# Phosphatidic acid phosphatase type 2/haloperoxidase domain-containing protein (PA5194) in Pseudomonas aeruginosa

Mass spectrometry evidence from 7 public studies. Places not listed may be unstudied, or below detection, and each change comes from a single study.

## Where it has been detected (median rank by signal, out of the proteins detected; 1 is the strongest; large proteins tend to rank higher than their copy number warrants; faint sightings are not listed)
• cultured cells (Pseudomonas aeruginosa with Pseudomonas phage WCHPA-P1): rank 890 of 3400 (1 study)
• cultured cells: rank 1500 of 3800 (4 studies, 1400 to 2700)
• cultured cells (Pseudomonas aeruginosa with Pseudomonas phage phiKZ): rank 1700 of 2700 (1 study)
• intracellular in epithelial cells (Pseudomonas aeruginosa with Homo sapiens): rank 2800 of 4200 (1 study)

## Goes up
• carbenicillin (4 h) vs untreated 4 h control, in Pseudomonas aeruginosa clinical isolate LESB58 grown in cation-adjusted Mueller-Hinton broth: 2.8× (n=4)

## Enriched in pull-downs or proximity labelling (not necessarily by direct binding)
• 100 µM D3 probe enrichment vs DMSO, in streptavidin enrichments of D3 probe-labelled proteins from Pseudomonas aeruginosa PAO1 cells: 2× (n=4)